**Sms RE15265p in Drosophila melanogaster [Q9VTW1]**

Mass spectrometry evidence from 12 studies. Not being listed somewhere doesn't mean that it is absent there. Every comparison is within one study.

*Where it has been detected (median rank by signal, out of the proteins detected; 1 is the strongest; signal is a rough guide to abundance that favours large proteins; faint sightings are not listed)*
embryo	#410 of 1600 (1 study)
testis	#920 of 5700 (1 study)
whole body	#840 of 4300 (2 studies, 670 to 1000)
prepupa	#1100 of 6900 (1 study)
head	#1100 of 5300 (3 studies, 950 to 1300)
larva	#1600 of 5100 (2 studies, 880 to 2400)
male accessory gland	#1000 of 1500 (1 study)

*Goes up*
P. entomophila infection (6 h) vs uninfected [dissected guts of adult male Drosophila melanogaster]: 1.7-fold (n=5)
P. entomophila infection (16 h) vs uninfected [dissected guts of adult male Drosophila melanogaster]: 1.9-fold (n=5)
P. entomophila infection (16 h) vs uninfected [dissected guts of adult female Drosophila melanogaster]: 2.5-fold (n=5)
salm knockdown vs wild type [indirect flight muscles of adult Drosophila melanogaster]: 1.6-fold (n=2)

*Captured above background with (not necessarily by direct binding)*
anti-BRP immunoprecipitation vs IgG control [immunoprecipitates from synaptosome preparations of adult Drosophila melanogaster heads]: 11-fold (n=4)

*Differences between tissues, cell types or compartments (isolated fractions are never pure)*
jump muscle vs flight muscle [Drosophila melanogaster]: 2.9-fold higher (n=2)